3-Hydroxy-trimethyllysine

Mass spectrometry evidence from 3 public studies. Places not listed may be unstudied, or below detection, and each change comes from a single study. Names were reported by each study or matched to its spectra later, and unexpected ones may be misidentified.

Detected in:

- UOK262 cells (Homo sapiens)	1 study
- prostate tumor xenograft (Homo sapiens with Mus musculus)	1 study
- fetal brain (Mus musculus)	1 study
- fetal heart (Mus musculus)	1 study
- fetal liver (Mus musculus)	1 study
- placenta (Mus musculus)	1 study